Title: BXL1 Beta-D-xylosidase 1 in Arabidopsis thaliana

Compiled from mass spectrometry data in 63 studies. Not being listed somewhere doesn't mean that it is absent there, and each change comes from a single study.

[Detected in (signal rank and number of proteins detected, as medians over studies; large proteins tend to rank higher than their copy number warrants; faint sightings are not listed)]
  leaf epidermis	#360 of 3700 (1 study)
  leaf epidermis (Arabidopsis thaliana with Fusarium graminearum)	#380 of 3600 (1 study)
  seedling (Arabidopsis thaliana with Actinacidiphila cocklensis)	#310 of 2400 (1 study)
  seedling (Arabidopsis thaliana with Actinacidiphila bryophytorum)	#350 of 2400 (1 study)
  seedling	#540 of 4000 (19 studies, middle half 370 to 900)
  leaf trichomes	#290 of 940 (1 study)
  shoot	#690 of 4100 (6 studies, 230 to 2200)
  leaf	#720 of 2600 (11 studies, middle half 580 to 1400)
  seed	#2000 of 7800 (1 study)
  root	#1700 of 5700 (4 studies, 400 to 5500)
  whole plant	#1600 of 4600 (5 studies, 140 to 2800)
  rosette	#1400 of 3100 (4 studies, 930 to 2100)
  mature pollen	#1600 of 3700 (1 study)

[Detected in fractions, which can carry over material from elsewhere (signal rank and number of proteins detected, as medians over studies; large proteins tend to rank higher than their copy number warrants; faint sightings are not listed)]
  leaf apoplast, apoplastic fluid (Arabidopsis thaliana with Albugo laibachii)	#30 of 2000 (1 study)
  leaf apoplast, apoplastic fluid (Arabidopsis thaliana with Albugo candida)	#34 of 2000 (1 study)
  leaf apoplast, apoplastic fluid	#29 of 1400 (2 studies, 23 to 35)
  rosette, apoplast	#92 of 820 (1 study)
  seed, polysomes	#900 of 5300 (1 study)
  leaf, cell wall	#660 of 2300 (1 study)
  hypocotyl, cytosol	#740 of 2900 (1 study)
  seed, monosomes	#1800 of 6300 (1 study)

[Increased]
  cold (5 °C, 7 days) in the dark vs 20 °C at standard light, both with dexamethasone [leaves of hydroponically grown Arabidopsis thaliana plants carrying dexamethasone-inducible Agrobacterium ipt (DEX:IPT)]: 3.8x
  amiNAA10 knockdown vs wild type [leaves of Arabidopsis thaliana]: 2.4x (n=3)
  deg1 mutant vs wild type, normal light [leaves of 5-week-old Arabidopsis thaliana Col-0 plants]: 1.6x (n=4)
  deg158 triple mutant vs wild type, normal light [leaves of 5-week-old Arabidopsis thaliana Col-0 plants]: 1.9x (n=4)
  150 mM NaCl (24 h) vs control medium [roots of 21-day-old Arabidopsis thaliana Col-0 seedlings]: 3x (n=3)
  48 h vs 26 h after imbibition [seeds of Arabidopsis thaliana Col-0]: 2.6x (n=3)
  bpg2-2 mutant vs wild type [3-day-old Arabidopsis thaliana seedlings]: 2.1x (n=3)
  heterozygous uS10c deletion vs wild type [3-day-old Arabidopsis thaliana seedlings]: 2.8x (n=3)
  bpg2 mutant with heterozygous uS10c deletion vs wild type [3-day-old Arabidopsis thaliana seedlings]: 2.2x (n=3)
  48 h phosphate resupply vs continued phosphate starvation [shoots of Arabidopsis thaliana seedlings]: 2.8x (n=4)
  carbon starvation vs control with carbon [Arabidopsis thaliana Col-0 plants]: 3x (n=4)
  carbon starvation vs control with carbon, in atg5 knockout [Arabidopsis thaliana plants]: 6.7x (n=4)
  carbon starvation vs control with carbon, in atg7 knockout [Arabidopsis thaliana plants]: 7.7x (n=4)
  carbon starvation vs control with carbon, in atg8 nine-gene mutant [Arabidopsis thaliana plants]: 7x (n=4)

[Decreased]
  cold acclimation vs non-acclimated [apoplastic cell wall-associated proteins extracted with CaCl2 from rosettes of Arabidopsis thaliana accession Col-0]: 1.9x (n=4)
  72 h vs 48 h after imbibition [seeds of Arabidopsis thaliana Col-0]: 2.5x (n=3)
  Cvi-0 vs Col-0, imbibed seeds, monosomal fraction [seeds of Arabidopsis thaliana accession Cvi-0 vs seeds of Arabidopsis thaliana accession Col-0]: 4.7x (n=3)
  Cvi-0 vs Col-0, imbibed seeds, polysomal fraction [seeds of Arabidopsis thaliana accession Cvi-0 vs seeds of Arabidopsis thaliana accession Col-0]: 6.9x (n=3)
  96 h white light vs 0 h (etiolated) [whole seedlings of Arabidopsis thaliana Col-0 grown 3 days in the dark]: 1.7x (n=3)
  150 mM NaCl for 2 days vs untreated, in Col-0 [seedlings of Arabidopsis thaliana Col-0]: 10x (n=3)
  150 mM NaCl for 2 days vs untreated, in bes1-D [seedlings of Arabidopsis thaliana bes1-D mutant]: 14x (n=3)
  rof1 rof2 double mutant vs wild type, both at 22 °C [rof1 rof2 double mutant Arabidopsis thaliana seedlings vs wild-type Arabidopsis thaliana seedlings]: 3.2x (n=3)
  rof1 rof2 double mutant vs wild type, both after heat acclimation at 37 °C [rof1 rof2 double mutant Arabidopsis thaliana seedlings vs wild-type Arabidopsis thaliana seedlings]: 2.6x (n=3)
  snap33-1 mutant vs wild type [12-day-old Arabidopsis thaliana seedlings]: 4.3x (n=3)
  lon1-1 mutant vs wild type Col-0 [8-day-old dark-grown seedlings of Arabidopsis thaliana]: 1.8x (n=3)
  nitrogen starvation vs control with nitrogen [Arabidopsis thaliana Col-0 plants]: 13x (n=4)
  nitrogen starvation vs control with nitrogen, in atg5 knockout [Arabidopsis thaliana plants]: 14x (n=4)
  nitrogen starvation vs control with nitrogen, in atg7 knockout [Arabidopsis thaliana plants]: 9.5x (n=4)
  nitrogen starvation vs control with nitrogen, in atg8 nine-gene mutant [Arabidopsis thaliana plants]: 7.7x (n=4)

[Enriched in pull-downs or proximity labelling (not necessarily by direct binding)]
  K48-linked tetraubiquitin pull-down vs monoubiquitin [pull-downs from leaves of four-week-old Arabidopsis thaliana plants 24 h after inoculation with Pseudomonas syringae pv. maculicola ES4326]: 2.2x (n=3)
  M1-linked tetraubiquitin pull-down vs monoubiquitin [pull-downs from leaves of four-week-old Arabidopsis thaliana plants 24 h after inoculation with Pseudomonas syringae pv. maculicola ES4326]: 2.1x (n=3)
  M1-linked tetraubiquitin pull-down vs monoubiquitin [pull-downs from leaves of four-week-old Arabidopsis thaliana plants 24 h after spraying with 0.5 mM salicylic acid]: 2.3x (n=3)
  AtGRP7 RNA bait pull-down vs empty beads [AtGRP7 RNA-bait pull-downs from nuclear protein extract of Arabidopsis thaliana seedlings vs empty-bead pull-downs from nuclear protein extract of Arabidopsis thaliana seedlings]: 4.8x (n=4)
  SWI3D-YFP pull-down vs YFP-only control [anti-GFP pull-downs from three-week-old Arabidopsis thaliana plants]: quantified only in SWI3D bait (n=3)
  AHA-labelled click enrichment vs no-AHA control [click-enriched newly synthesized proteins from Arabidopsis thaliana seedlings]: 2.3x (n=4)
  RGA-TurboID pull-down vs GFP-TurboID control [streptavidin pull-downs from Arabidopsis thaliana seedlings expressing RGA-TurboID vs streptavidin pull-downs from Arabidopsis thaliana seedlings expressing GFP-TurboID]: 2.5x (n=3)